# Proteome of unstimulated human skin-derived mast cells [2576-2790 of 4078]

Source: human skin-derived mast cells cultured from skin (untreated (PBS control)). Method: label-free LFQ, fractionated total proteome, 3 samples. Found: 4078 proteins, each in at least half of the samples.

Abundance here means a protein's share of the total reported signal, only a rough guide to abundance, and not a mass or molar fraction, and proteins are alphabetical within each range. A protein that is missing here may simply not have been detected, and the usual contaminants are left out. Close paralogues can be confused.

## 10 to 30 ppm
• AASS – Alpha-aminoadipic semialdehyde synthase, mitochondrial
• ABHD11 – sn-1-specific diacylglycerol lipase ABHD11
• ABR – Active breakpoint cluster region-related protein
• ACACA – Acetyl-CoA carboxylase 1
• ACOT8 – Acyl-coenzyme A thioesterase 8
• ACOX1 – Peroxisomal acyl-coenzyme A oxidase 1
• ACP1 – Low molecular weight phosphotyrosine protein phosphatase
• ACSL5 – Long-chain-fatty-acid--CoA ligase 5
• ACTBL2 – Beta-actin-like protein 2
• ACTN1 – Alpha-actinin-1
• AGO1 – Protein argonaute-1
• AGPAT3 – 1-acyl-sn-glycerol-3-phosphate acyltransferase gamma
• AHCYL2 – Adenosylhomocysteinase 3
• AKAP8 – A-kinase anchor protein 8
• AKT1 – RAC-alpha serine/threonine-protein kinase
• AP2S1 – AP-2 complex subunit sigma
• AP3S1 – AP-3 complex subunit sigma-1
• APIP – Methylthioribulose-1-phosphate dehydratase
• ARHGAP35 – Rho GTPase-activating protein 35
• ARL2 – ADP-ribosylation factor-like protein 2
• ARL3 – ADP-ribosylation factor-like protein 3
• ARMH3 – Armadillo-like helical domain-containing protein 3
• ARPC1A – Actin-related protein 2/3 complex subunit 1A
• ATRX – Transcriptional regulator ATRX
• BCKDK – Branched-chain alpha-ketoacid dehydrogenase kinase
• BID – BH3-interacting domain death agonist
• BLM – RecQ-like DNA helicase BLM
• BNIP2 – BCL2/adenovirus E1B 19 kDa protein-interacting protein 2
• BPTF – Nucleosome-remodeling factor subunit BPTF
• BRAP – BRCA1-associated protein
• CARM1 – Histone-arginine methyltransferase CARM1
• CC2D1A – Coiled-coil and C2 domain-containing protein 1A
• CD300A – CMRF35-like molecule 8
• CD81 – CD81 antigen
• CDC40 – Pre-mRNA-processing factor 17
• CENPC – Centromere protein C
• CETN2 – Centrin-2
• CHMP7 – Charged multivesicular body protein 7
• CLN5 – Bis(monoacylglycero)phosphate synthase CLN5
• CNBP – CCHC-type zinc finger nucleic acid binding protein
• CNOT9 – CCR4-NOT transcription complex subunit 9
• COMMD4 – COMM domain-containing protein 4
• COMMD8 – COMM domain-containing protein 8
• CRACR2A – EF-hand calcium-binding domain-containing protein 4B
• CRAT – Carnitine O-acetyltransferase
• CSTF3 – Cleavage stimulation factor subunit 3
• CUX1 – Homeobox protein cut-like 1
• DDX60 – Probable ATP-dependent RNA helicase DDX60
• DENR – Density-regulated protein
• DIDO1 – Death-inducer obliterator 1
• DIP2C – Disco-interacting protein 2 homolog C
• DOCK5 – Dedicator of cytokinesis protein 5
• DPY19L1 – Protein C-mannosyl-transferase DPY19L1
• DR1 – Protein Dr1
• DUSP23 – Dual specificity protein phosphatase 23
• EBP – 3-beta-hydroxysteroid-Delta(8),Delta(7)-isomerase
• EDF1 – Endothelial differentiation-related factor 1
• EIF4G3 – Eukaryotic translation initiation factor 4 gamma 3
• ELAC2 – Zinc phosphodiesterase ELAC protein 2
• EPHX1 – Epoxide hydrolase 1
• ETFDH – Electron transfer flavoprotein-ubiquinone oxidoreductase, mitochondrial
• EXOSC3 – Exosome complex component RRP40
• EYA3 – Protein phosphatase EYA3
• FAM184A – Protein FAM184A
• FCER1A – High affinity immunoglobulin epsilon receptor subunit alpha
• FIG4 – Polyphosphoinositide phosphatase
• FOSL2 – Fos-related antigen 2
• GAB2 – GRB2-associated-binding protein 2
• GCOM1 – DNA-directed RNA polymerase II subunit GRINL1A
• GFM1 – Elongation factor G, mitochondrial
• GNPDA2 – Glucosamine-6-phosphate deaminase 2
• GOLM2 – Protein GOLM2
• GOLPH3 – Golgi phosphoprotein 3
• GON7 – EKC/KEOPS complex subunit GON7
• GPN1 – GPN-loop GTPase 1
• GRSF1 – G-rich sequence factor 1
• GSE1 – Genetic suppressor element 1
• GSK3B – Glycogen synthase kinase-3 beta
• GTPBP1 – GTP-binding protein 1
• H2BC26 – Histone H2B type 3-B
• HDDC3 – Guanosine-3',5'-bis(diphosphate) 3'-pyrophosphohydrolase MESH1
• HDGFL3 – Hepatoma-derived growth factor-related protein 3
• HDHD2 – Haloacid dehalogenase-like hydrolase domain-containing protein 2
• HDHD5 – Haloacid dehalogenase-like hydrolase domain-containing 5
• HEATR5B – HEAT repeat-containing protein 5B
• HELZ2 – 3'-5' exoribonuclease HELZ2
• HLA-G – HLA class I histocompatibility antigen, alpha chain G
• HNRNPLL – Heterogeneous nuclear ribonucleoprotein L-like
• IAH1 – Isoamyl acetate-hydrolyzing esterase 1 homolog
• IFT25 – Intraflagellar transport protein 25 homolog
• IRGQ – Immunity-related GTPase family Q protein
• KGD4 – Alpha-ketoglutarate dehydrogenase component 4
• KIF2A – Kinesin-like protein KIF2A
• KIF4A – Chromosome-associated kinesin KIF4A
• LARS2 – Leucine--tRNA ligase, mitochondrial
• LAX1 – Lymphocyte transmembrane adapter 1
• LSM4 – U6 snRNA-associated Sm-like protein LSm4
• MAP1A – Microtubule-associated protein 1A
• MAPK3 – Mitogen-activated protein kinase 3
• MCCC2 – Methylcrotonoyl-CoA carboxylase beta chain, mitochondrial
• MCTP2 – Multiple C2 and transmembrane domain-containing protein 2
• METAP1 – Methionine aminopeptidase 1
• MFN2 – Mitofusin-2
• MGAT2 – Alpha-1,6-mannosyl-glycoprotein 2-beta-N-acetylglucosaminyltransferase
• MOB1A/MOB1B – MOB kinase activator 1A
• MPHOSPH8 – M-phase phosphoprotein 8
• MRPL1 – Large ribosomal subunit protein uL1m
• MRPL11 – Large ribosomal subunit protein uL11m
• MRPL43 – Large ribosomal subunit protein mL43
• MRPS30 – Large ribosomal subunit protein mL65
• MTRES1 – Mitochondrial transcription rescue factor 1
• MYCBP2 – E3 ubiquitin-protein ligase MYCBP2
• MYLK – Myosin light chain kinase, smooth muscle
• NBN – Nibrin
• NCKAP1 – Nck-associated protein 1
• NCOR1 – Nuclear receptor corepressor 1
• NDRG3 – Protein NDRG3
• NDUFA11 – NADH dehydrogenase [ubiquinone] 1 alpha subcomplex subunit 11
• NDUFA2 – NADH dehydrogenase [ubiquinone] 1 alpha subcomplex subunit 2
• NDUFB5 – NADH dehydrogenase [ubiquinone] 1 beta subcomplex subunit 5, mitochondrial
• NDUFB6 – NADH dehydrogenase [ubiquinone] 1 beta subcomplex subunit 6
• NDUFB7 – NADH dehydrogenase [ubiquinone] 1 beta subcomplex subunit 7
• NELFB – Negative elongation factor B
• NFATC2 – Nuclear factor of activated T-cells, cytoplasmic 2
• NHP2 – H/ACA ribonucleoprotein complex subunit 2
• NIF3L1 – NIF3-like protein 1
• NMES1 – Normal mucosa of esophagus-specific gene 1 protein
• NOP2 – 28S rRNA (cytosine(4447)-C(5))-methyltransferase
• PDP1 – [Pyruvate dehydrogenase [acetyl-transferring]]-phosphatase 1, mitochondrial
• PIK3CG – Phosphatidylinositol 4,5-bisphosphate 3-kinase catalytic subunit gamma isoform
• PITHD1 – PITH domain-containing protein 1
• PLEKHF2 – Pleckstrin homology domain-containing family F member 2
• PLPP1 – Phospholipid phosphatase 1
• POLA2 – DNA polymerase alpha subunit B
• POLE3 – DNA polymerase epsilon subunit 3
• POP1 – Ribonucleases P/MRP protein subunit POP1
• PPFIA1 – Liprin-alpha-1
• PPIL3 – Peptidyl-prolyl cis-trans isomerase-like 3
• PPM1F – Protein phosphatase 1F
• PPOX – Protoporphyrinogen oxidase
• PPP1R8 – Nuclear inhibitor of protein phosphatase 1
• PPP6R1 – Serine/threonine-protein phosphatase 6 regulatory subunit 1
• PRKRA – Interferon-inducible double-stranded RNA-dependent protein kinase activator A
• PTK7 – Inactive tyrosine-protein kinase 7
• PTRH2 – Peptidyl-tRNA hydrolase 2, mitochondrial
• PURB – Transcriptional regulator protein Pur-beta
• QTRT1 – Queuine tRNA-ribosyltransferase catalytic subunit 1
• RABGGTA – Geranylgeranyl transferase type-2 subunit alpha
• RABIF – Guanine nucleotide exchange factor MSS4
• RANBP6 – Ran-binding protein 6
• RAP2A – Ras-related protein Rap-2a
• RBBP9 – Serine hydrolase RBBP9
• RBM17 – Splicing factor 45
• REEP4 – Receptor expression-enhancing protein 4
• RIMOC1 – RAB7A-interacting MON1-CCZ1 complex subunit 1
• RIN2 – Ras and Rab interactor 2
• RIPOR1 – Rho family-interacting cell polarization regulator 1
• RNASEL – 2-5A-dependent ribonuclease
• RNF13 – E3 ubiquitin-protein ligase RNF13
• RPL37A – Large ribosomal subunit protein eL43
• SCAMP2 – Secretory carrier-associated membrane protein 2
• SCCPDH – Saccharopine dehydrogenase-like oxidoreductase
• SCRN2 – Secernin-2
• SIPA1L1 – Signal-induced proliferation-associated 1-like protein 1
• SLC2A13 – Proton myo-inositol cotransporter
• SLIRP – SRA stem-loop-interacting RNA-binding protein, mitochondrial
• SMAD5/SMAD1 – Mothers against decapentaplegic homolog 5
• SMARCA4 – SWI/SNF-related matrix-associated actin-dependent regulator of chromatin subfamily A member 4
• SPC24 – Kinetochore protein Spc24
• SPCS1 – Signal peptidase complex subunit 1
• STARD10 – START domain-containing protein 10
• STX2 – Syntaxin-2
• SYAP1 – Synapse-associated protein 1
• SYNE2 – Nesprin-2
• TACO1 – Translational activator of cytochrome c oxidase 1
• TANC1 – Protein TANC1
• TAP1 – Antigen peptide transporter 1
• TBC1D2 – TBC1 domain family member 2A
• TERF2 – Telomeric repeat-binding factor 2
• THOC2 – THO complex subunit 2
• TIAM2 – Rho guanine nucleotide exchange factor TIAM2
• TIMM10 – Mitochondrial import inner membrane translocase subunit Tim10
• TIMM8B – Mitochondrial import inner membrane translocase subunit Tim8 B
• TMEM30A – Cell cycle control protein 50A
• TNFRSF8 – Tumor necrosis factor receptor superfamily member 8
• TOMM5 – Mitochondrial import receptor subunit TOM5 homolog
• TOMM6 – Mitochondrial import receptor subunit TOM6 homolog
• TOP2A – DNA topoisomerase 2-alpha
• TPX2 – Targeting protein for Xklp2
• TRAFD1 – TRAF-type zinc finger domain-containing protein 1
• TRAPPC5 – Trafficking protein particle complex subunit 5
• TRAPPC6B – Trafficking protein particle complex subunit 6B
• TRIM56 – E3 ubiquitin-protein ligase TRIM56
• TRMT10C – tRNA methyltransferase 10 homolog C
• TRMT61B – tRNA (adenine(58)-N(1))-methyltransferase, mitochondrial
• TSC2 – Tuberin
• TTC19 – Tetratricopeptide repeat protein 19, mitochondrial
• TTC33 – Tetratricopeptide repeat protein 33
• UBA5 – Ubiquitin-like modifier-activating enzyme 5
• UPF2 – Regulator of nonsense transcripts 2
• VPS26B – Vacuolar protein sorting-associated protein 26B
• VPS28 – Vacuolar protein sorting-associated protein 28 homolog
• VPS36 – Vacuolar protein-sorting-associated protein 36
• VPS37B – Vacuolar protein sorting-associated protein 37B
• VPS8 – Vacuolar protein sorting-associated protein 8 homolog
• WDR26 – WD repeat-containing protein 26
• WDR91 – WD repeat-containing protein 91
• WNK1 – Serine/threonine-protein kinase WNK1
• YIPF5 – Protein YIPF5
• ZBTB1 – Zinc finger and BTB domain-containing protein 1
• ZBTB8OS – Protein archease
• ZC3H11A – Zinc finger CCCH domain-containing protein 11A
• ZC3H7A – Zinc finger CCCH domain-containing protein 7A
• ZFR – Zinc finger RNA-binding protein
• ZNFX1 – NFX1-type zinc finger-containing protein 1